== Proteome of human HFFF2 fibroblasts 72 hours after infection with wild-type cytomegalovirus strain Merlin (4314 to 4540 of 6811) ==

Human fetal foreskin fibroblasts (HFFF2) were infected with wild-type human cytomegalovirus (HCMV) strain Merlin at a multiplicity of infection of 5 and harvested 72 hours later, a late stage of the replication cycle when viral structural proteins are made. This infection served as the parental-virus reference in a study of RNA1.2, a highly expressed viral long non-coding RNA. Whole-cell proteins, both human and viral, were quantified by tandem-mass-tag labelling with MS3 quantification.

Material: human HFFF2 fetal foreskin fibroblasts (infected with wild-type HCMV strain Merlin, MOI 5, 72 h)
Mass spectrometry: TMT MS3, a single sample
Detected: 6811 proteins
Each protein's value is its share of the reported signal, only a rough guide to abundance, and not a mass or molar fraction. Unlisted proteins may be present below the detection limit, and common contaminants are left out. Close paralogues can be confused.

DBT (Lipoamide acyltransferase component of branched-chain alpha-keto acid dehydrogenase complex, mitochondrial) [P11182]: 41 ppm; FLYWCH2 (FLYWCH family member 2) [Q96CP2]: 41 ppm; NFIL3 (Nuclear factor interleukin-3-regulated protein) [Q16649]: 41 ppm; CRBN (Protein cereblon) [Q96SW2]: 41 ppm; MED9 (Mediator of RNA polymerase II transcription subunit 9) [Q9NWA0]: 41 ppm; UL78 (Protein UL78) [F5HET1] from Human cytomegalovirus: 41 ppm; MTCH1 (Mitochondrial carrier homolog 1) [Q9NZJ7]: 41 ppm; COL5A2 (Collagen alpha-2(V) chain) [P05997]: 41 ppm; RPP40 (Ribonuclease P protein subunit p40) [O75818]: 41 ppm; LRCH3 (DISP complex protein LRCH3) [Q96II8]: 41 ppm; ZMAT2 (Zinc finger matrin-type protein 2) [Q96NC0]: 41 ppm; LOX (Protein-lysine 6-oxidase) [P28300]: 41 ppm; PTP4A2 (Protein tyrosine phosphatase type IVA 2) [Q12974]: 41 ppm; HGH1 (Protein HGH1 homolog) [Q9BTY7]: 41 ppm; ACBD6 (Acyl-CoA-binding domain-containing protein 6) [Q9BR61]: 41 ppm; PIGG (GPI ethanolamine phosphate transferase 2, catalytic subunit) [Q5H8A4]: 41 ppm; ATP11A (Phospholipid-transporting ATPase IH) [P98196]: 41 ppm; CHD9 (Chromodomain-helicase-DNA-binding protein 9) [Q3L8U1]: 40 ppm; WWC2 (Protein WWC2) [Q6AWC2]: 40 ppm; HAUS5 (HAUS augmin-like complex subunit 5) [O94927]: 40 ppm; TRMT2A (tRNA (uracil-5-)-methyltransferase homolog A) [Q8IZ69]: 40 ppm.
NOL8 (Nucleolar protein 8) [Q76FK4]: 40 ppm; ZCCHC24 (Zinc finger CCHC domain-containing protein 24) [Q8N2G6]: 40 ppm; RAB23 (Ras-related protein Rab-23) [Q9ULC3]: 40 ppm; MAPKAP1 (Target of rapamycin complex 2 subunit MAPKAP1) [Q9BPZ7]: 40 ppm; FAM136A (Protein FAM136A) [Q96C01]: 40 ppm; MPHOSPH8 (M-phase phosphoprotein 8) [Q99549]: 40 ppm; MADD (MAP kinase-activating death domain protein) [Q8WXG6]: 40 ppm; MT-ATP6 (ATP synthase F(0) complex subunit a) [P00846]: 40 ppm; LONP2 (Lon protease homolog 2, peroxisomal) [Q86WA8]: 40 ppm; CMTM3 (CKLF-like MARVEL transmembrane domain-containing protein 3) [Q96MX0]: 40 ppm; TEX264 (Testis-expressed protein 264) [Q9Y6I9]: 40 ppm; CBLL1 (E3 ubiquitin-protein ligase Hakai) [Q75N03]: 40 ppm; MINK1 (Misshapen-like kinase 1) [Q8N4C8]: 40 ppm; MINDY3 (Ubiquitin carboxyl-terminal hydrolase MINDY-3) [Q9H8M7]: 40 ppm; SNX13 (Sorting nexin-13) [Q9Y5W8]: 40 ppm; CHCHD6 (MICOS complex subunit MIC25) [Q9BRQ6]: 40 ppm; SRPK1 (SRSF protein kinase 1) [Q96SB4]: 40 ppm; RAP2B (Ras-related protein Rap-2b) [P61225]: 40 ppm; QKI (KH domain-containing RNA-binding protein QKI) [Q96PU8]: 40 ppm; PFKFB3 (6-phosphofructo-2-kinase/fructose-2,6-bisphosphatase 3) [Q16875]: 40 ppm; LIMS2 (LIM and senescent cell antigen-like-containing domain protein 2) [Q7Z4I7]: 40 ppm.
SIRT3 (NAD-dependent protein deacetylase sirtuin-3, mitochondrial) [Q9NTG7]: 40 ppm; LATS2 (Serine/threonine-protein kinase LATS2) [Q9NRM7]: 40 ppm; SLC35F6 (Solute carrier family 35 member F6) [Q8N357]: 40 ppm; DOP1B (Protein DOP1B) [Q9Y3R5]: 40 ppm; DYNLT1 (Dynein light chain Tctex-type 1) [P63172]: 40 ppm; TRO (Trophinin) [Q12816]: 40 ppm; OBSL1 (Obscurin-like protein 1) [O75147]: 40 ppm; NAV3 (Neuron navigator 3) [Q8IVL0]: 40 ppm; APBA1 (Amyloid-beta A4 precursor protein-binding family A member 1) [Q02410]: 40 ppm; CDKN2C (Cyclin-dependent kinase 4 inhibitor C) [P42773]: 40 ppm; ARL5B (ADP-ribosylation factor-like protein 5B) [Q96KC2]: 40 ppm; DRG1 (Developmentally-regulated GTP-binding protein 1) [Q9Y295]: 40 ppm; GID8 (Glucose-induced degradation protein 8 homolog) [Q9NWU2]: 40 ppm; CAV2 (Caveolin-2) [P51636]: 40 ppm; FILIP1L (Filamin A-interacting protein 1-like) [Q4L180]: 40 ppm; ACAD10 (Acyl-CoA dehydrogenase family member 10) [Q6JQN1]: 40 ppm; NDUFS5 (NADH dehydrogenase [ubiquinone] iron-sulfur protein 5) [O43920]: 40 ppm; NFYB (Nuclear transcription factor Y subunit beta) [P25208]: 40 ppm; CRYL1 (Lambda-crystallin homolog) [Q9Y2S2]: 40 ppm; KDM4A (Lysine-specific demethylase 4A) [O75164]: 40 ppm; GTF3C2 (General transcription factor 3C polypeptide 2) [Q8WUA4]: 40 ppm.
CRLF3 (Cytokine receptor-like factor 3) [Q8IUI8]: 40 ppm; BPGM (Bisphosphoglycerate mutase) [P07738]: 40 ppm; DES (Desmin) [P17661]: 40 ppm; EXOSC9 (Exosome complex component RRP45) [Q06265]: 40 ppm; ALG13 (UDP-N-acetylglucosamine transferase subunit ALG13) [Q9NP73]: 40 ppm; RASA4B (Ras GTPase-activating protein 4B) [C9J798]: 40 ppm; ALPL (Alkaline phosphatase, tissue-nonspecific isozyme) [P05186]: 40 ppm; RPUSD4 (Pseudouridylate synthase RPUSD4, mitochondrial) [Q96CM3]: 40 ppm; QRICH1 (Transcriptional regulator QRICH1) [Q2TAL8]: 39 ppm; PIK3CD (Phosphatidylinositol 4,5-bisphosphate 3-kinase catalytic subunit delta isoform) [O00329]: 39 ppm; MRPL11 (Large ribosomal subunit protein uL11m) [Q9Y3B7]: 39 ppm; GTPBP6 (Putative GTP-binding protein 6) [O43824]: 39 ppm; FADD (FAS-associated death domain protein) [Q13158]: 39 ppm; SURF1 (Surfeit locus protein 1) [Q15526]: 39 ppm; BRD3 (Bromodomain-containing protein 3) [Q15059]: 39 ppm; IGFBP4 (Insulin-like growth factor-binding protein 4) [P22692]: 39 ppm; FANCD2 (Fanconi anemia group D2 protein) [Q9BXW9]: 39 ppm; COASY (Bifunctional coenzyme A synthase) [Q13057]: 39 ppm; LDLRAP1 (Low density lipoprotein receptor adapter protein 1) [Q5SW96]: 39 ppm; RAB33B (Ras-related protein Rab-33B) [Q9H082]: 39 ppm; PYCARD (Apoptosis-associated speck-like protein containing a CARD) [Q9ULZ3]: 39 ppm.
CRIM1 (Cysteine-rich motor neuron 1 protein) [Q9NZV1]: 39 ppm; PTPMT1 (Phosphatidylglycerophosphatase and protein-tyrosine phosphatase 1) [Q8WUK0]: 39 ppm; ST7 (Suppressor of tumorigenicity 7 protein) [Q9NRC1]: 39 ppm; CEP85 (Centrosomal protein of 85 kDa) [Q6P2H3]: 39 ppm; TDRD3 (Tudor domain-containing protein 3) [Q9H7E2]: 39 ppm; MIEN1 (Migration and invasion enhancer 1) [Q9BRT3]: 39 ppm; HMGA2 (High mobility group protein HMGI-C) [P52926]: 39 ppm; MRPS11 (Small ribosomal subunit protein uS11m) [P82912]: 39 ppm; PRPF39 (Pre-mRNA-processing factor 39) [Q86UA1]: 39 ppm; LTV1 (Protein LTV1 homolog) [Q96GA3]: 39 ppm; NUDT3 (Diphosphoinositol polyphosphate phosphohydrolase 1) [O95989]: 39 ppm; RPRD2 (Regulation of nuclear pre-mRNA domain-containing protein 2) [Q5VT52]: 39 ppm; WDR45B (WD repeat domain phosphoinositide-interacting protein 3) [Q5MNZ6]: 39 ppm; BTD (Biotinidase) [P43251]: 39 ppm; LIMD1 (LIM domain-containing protein 1) [Q9UGP4]: 39 ppm; LAMTOR1 (Ragulator complex protein LAMTOR1) [Q6IAA8]: 39 ppm; AGPAT1 (1-acyl-sn-glycerol-3-phosphate acyltransferase alpha) [Q99943]: 39 ppm; RBM45 (RNA-binding protein 45) [Q8IUH3]: 39 ppm; SCFD2 (Sec1 family domain-containing protein 2) [Q8WU76]: 39 ppm; MIOS (GATOR2 complex protein MIOS) [Q9NXC5]: 39 ppm; MOXD1 (DBH-like monooxygenase protein 1) [Q6UVY6]: 39 ppm.
KLHL23 (Kelch-like protein 23) [Q8NBE8]: 39 ppm; MRPS17 (Small ribosomal subunit protein uS17m) [Q9Y2R5]: 39 ppm; C1orf52 (UPF0690 protein C1orf52) [Q8N6N3]: 39 ppm; ANKRD52 (Serine/threonine-protein phosphatase 6 regulatory ankyrin repeat subunit C) [Q8NB46]: 39 ppm; FOCAD (Focadhesin) [Q5VW36]: 39 ppm; RFLNB (Refilin-B) [Q8N5W9]: 39 ppm; NTN4 (Netrin-4) [Q9HB63]: 39 ppm; GDPD1 (Lysophospholipase D GDPD1) [Q8N9F7]: 39 ppm; WDR74 (WD repeat-containing protein 74) [Q6RFH5]: 39 ppm; UL13 (Uncharacterized protein UL13) [Q6SWB8] from Human cytomegalovirus: 39 ppm; CPNE2 (Copine-2) [Q96FN4]: 39 ppm; PEF1 (Peflin) [Q9UBV8]: 38 ppm; DIAPH3 (Protein diaphanous homolog 3) [Q9NSV4]: 38 ppm; MORF4L2 (Mortality factor 4-like protein 2) [Q15014]: 38 ppm; LRWD1 (Leucine-rich repeat and WD repeat-containing protein 1) [Q9UFC0]: 38 ppm; CUEDC2 (CUE domain-containing protein 2) [Q9H467]: 38 ppm; DTNBP1 (Dysbindin) [Q96EV8]: 38 ppm; DTNB (Dystrobrevin beta) [O60941]: 38 ppm; AGPAT3 (1-acyl-sn-glycerol-3-phosphate acyltransferase gamma) [Q9NRZ7]: 38 ppm; C3 (Complement C3) [P01024]: 38 ppm; E2F4 (Transcription factor E2F4) [Q16254]: 38 ppm.
RAVER1 (Ribonucleoprotein PTB-binding 1) [Q8IY67]: 38 ppm; MRPL9 (Large ribosomal subunit protein bL9m) [Q9BYD2]: 38 ppm; CLEC11A (C-type lectin domain family 11 member A) [Q9Y240]: 38 ppm; B3GAT3 (Galactosylgalactosylxylosylprotein 3-beta-glucuronosyltransferase 3) [O94766]: 38 ppm; TNRC6A (Trinucleotide repeat-containing gene 6A protein) [Q8NDV7]: 38 ppm; TEP1 (Telomerase protein component 1) [Q99973]: 38 ppm; ELOVL5 (Very long chain fatty acid elongase 5) [Q9NYP7]: 38 ppm; NKTR (NK-tumor recognition protein) [P30414]: 38 ppm; COPS7B (COP9 signalosome complex subunit 7b) [Q9H9Q2]: 38 ppm; MRPL57 (Large ribosomal subunit protein mL63) [Q9BQC6]: 38 ppm; ARHGEF28 (Rho guanine nucleotide exchange factor 28) [Q8N1W1]: 38 ppm; COMMD4 (COMM domain-containing protein 4) [Q9H0A8]: 38 ppm; RGS10 (Regulator of G-protein signaling 10) [O43665]: 38 ppm; FAM219A (Protein FAM219A) [Q8IW50]: 38 ppm; DENND3 (DENN domain-containing protein 3) [A2RUS2]: 38 ppm; EMG1 (Ribosomal RNA small subunit methyltransferase NEP1) [Q92979]: 38 ppm; GLE1 (mRNA export factor GLE1) [Q53GS7]: 38 ppm; STX16 (Syntaxin-16) [O14662]: 38 ppm; ACSS1 (Acetyl-coenzyme A synthetase 2-like, mitochondrial) [Q9NUB1]: 38 ppm; PARD3B (Partitioning defective 3 homolog B) [Q8TEW8]: 38 ppm; ZWILCH (Protein zwilch homolog) [Q9H900]: 38 ppm.
C14orf119 (Uncharacterized protein C14orf119) [Q9NWQ9]: 38 ppm; CD2BP2 (CD2 antigen cytoplasmic tail-binding protein 2) [O95400]: 38 ppm; RNF114 (E3 ubiquitin-protein ligase RNF114) [Q9Y508]: 38 ppm; GORAB (RAB6-interacting golgin) [Q5T7V8]: 38 ppm; NIT1 (Deaminated glutathione amidase) [Q86X76]: 38 ppm; SYTL4 (Synaptotagmin-like protein 4) [Q96C24]: 38 ppm; SYPL1 (Synaptophysin-like protein 1) [Q16563]: 38 ppm; RPS27L (Ribosomal protein eS27-like) [Q71UM5]: 38 ppm; SEPTIN10 (Septin-10) [Q9P0V9]: 38 ppm; FBXL18 (F-box/LRR-repeat protein 18) [Q96ME1]: 38 ppm; RHOT2 (Mitochondrial Rho GTPase 2) [Q8IXI1]: 38 ppm; PPP1R2 (Protein phosphatase inhibitor 2) [P41236]: 38 ppm; MICOS13 (MICOS complex subunit MIC13) [Q5XKP0]: 38 ppm; JCAD (Junctional cadherin 5-associated protein) [Q9P266]: 38 ppm; SF3B4 (Splicing factor 3B subunit 4) [Q15427]: 38 ppm; RNF175 (RING finger protein 175) [Q8N4F7]: 38 ppm; METTL13 (eEF1A lysine and N-terminal methyltransferase) [Q8N6R0]: 38 ppm; BDH2 (Dehydrogenase/reductase SDR family member 6) [Q9BUT1]: 38 ppm; METTL26 (Methyltransferase-like 26) [Q96S19]: 38 ppm; BAP1 (Ubiquitin carboxyl-terminal hydrolase BAP1) [Q92560]: 38 ppm; TAF5 (Transcription initiation factor TFIID subunit 5) [Q15542]: 38 ppm.
TNS2 (Tensin-2) [Q63HR2]: 38 ppm; EMSY (BRCA2-interacting transcriptional repressor EMSY) [Q7Z589]: 37 ppm; RWDD1 (RWD domain-containing protein 1) [Q9H446]: 37 ppm; LIN7C (Protein lin-7 homolog C) [Q9NUP9]: 37 ppm; TXLNG (Gamma-taxilin) [Q9NUQ3]: 37 ppm; CAPN7 (Calpain-7) [Q9Y6W3]: 37 ppm; NFS1 (Cysteine desulfurase) [Q9Y697]: 37 ppm; BSDC1 (BSD domain-containing protein 1) [Q9NW68]: 37 ppm; ZDHHC5 (Palmitoyltransferase ZDHHC5) [Q9C0B5]: 37 ppm; DPYD (Dihydropyrimidine dehydrogenase [NADP(+)]) [Q12882]: 37 ppm; ATP5MJ (ATP synthase F(0) complex subunit j, mitochondrial) [P56378]: 37 ppm; CNPY4 (Protein canopy homolog 4) [Q8N129]: 37 ppm; PMM1 (Phosphomannomutase 1) [Q92871]: 37 ppm; ALAS1 (5-aminolevulinate synthase, non-specific, mitochondrial) [P13196]: 37 ppm; LIMD2 (LIM domain-containing protein 2) [Q9BT23]: 37 ppm; SORT1 (Sortilin) [Q99523]: 37 ppm; BCKDHA (2-oxoisovalerate dehydrogenase subunit alpha, mitochondrial) [P12694]: 37 ppm; SIAE (Sialate O-acetylesterase) [Q9HAT2]: 37 ppm; DDX55 (ATP-dependent RNA helicase DDX55) [Q8NHQ9]: 37 ppm; TERF2IP (Telomeric repeat-binding factor 2-interacting protein 1) [Q9NYB0]: 37 ppm; SMYD3 (Histone-lysine N-methyltransferase SMYD3) [Q9H7B4]: 37 ppm.
ZNF318 (Zinc finger protein 318) [Q5VUA4]: 37 ppm; HELZ (Probable helicase with zinc finger domain) [P42694]: 37 ppm; KANK1 (KN motif and ankyrin repeat domain-containing protein 1) [Q14678]: 37 ppm; TMEM30A (Cell cycle control protein 50A) [Q9NV96]: 37 ppm; NXN (Nucleoredoxin) [Q6DKJ4]: 37 ppm; gL (Envelope glycoprotein L) [F5HCH8] from Human cytomegalovirus: 37 ppm; DPYSL4 (Dihydropyrimidinase-related protein 4) [O14531]: 37 ppm; XPC (DNA repair protein complementing XP-C cells) [Q01831]: 37 ppm; CEP41 (Centrosomal protein of 41 kDa) [Q9BYV8]: 37 ppm; HLA-C (HLA class I histocompatibility antigen, C alpha chain) [P10321]: 37 ppm; TIMP2 (Metalloproteinase inhibitor 2) [P16035]: 37 ppm; CYP2S1 (Cytochrome P450 2S1) [Q96SQ9]: 37 ppm; ZNF280D (Zinc finger protein 280D) [Q6N043]: 37 ppm; PHACTR4 (Phosphatase and actin regulator 4) [Q8IZ21]: 37 ppm; FAM83H (Protein FAM83H) [Q6ZRV2]: 37 ppm; FBXO2 (F-box only protein 2) [Q9UK22]: 37 ppm; ISOC1 (Isochorismatase domain-containing protein 1) [Q96CN7]: 37 ppm; CTU2 (Cytoplasmic tRNA 2-thiolation protein 2) [Q2VPK5]: 37 ppm; SNX15 (Sorting nexin-15) [Q9NRS6]: 37 ppm; ADD1 (Alpha-adducin) [P35611]: 37 ppm; UL38 (Apoptosis inhibitor UL38) [F5HG98] from Human cytomegalovirus: 37 ppm.
MTMR1 (Phosphatidylinositol-3-phosphate phosphatase MTMR1) [Q13613]: 37 ppm; STRIP2 (Striatin-interacting protein 2) [Q9ULQ0]: 36 ppm; PCBP4 (Poly(rC)-binding protein 4) [P57723]: 36 ppm; CHSY1 (Chondroitin sulfate synthase 1) [Q86X52]: 36 ppm; NBN (Nibrin) [O60934]: 36 ppm; TUT1 (Speckle targeted PIP5K1A-regulated poly(A) polymerase) [Q9H6E5]: 36 ppm; DNAJC21 (DnaJ homolog subfamily C member 21) [Q5F1R6]: 36 ppm; TAF1 (Transcription initiation factor TFIID subunit 1) [P21675]: 36 ppm; SCD5 (Stearoyl-CoA desaturase 5) [Q86SK9]: 36 ppm; YRDC (Threonylcarbamoyl-AMP synthase) [Q86U90]: 36 ppm; NSD2 (Histone-lysine N-methyltransferase NSD2) [O96028]: 36 ppm; DYRK1A (Dual specificity tyrosine-phosphorylation-regulated kinase 1A) [Q13627]: 36 ppm; RALB (Ras-related protein Ral-B) [P11234]: 36 ppm; WBP4 (WW domain-binding protein 4) [O75554]: 36 ppm; NFRKB (Nuclear factor related to kappa-B-binding protein) [Q6P4R8]: 36 ppm; MECP2 (Methyl-CpG-binding protein 2) [P51608]: 36 ppm; ARL2 (ADP-ribosylation factor-like protein 2) [P36404]: 36 ppm.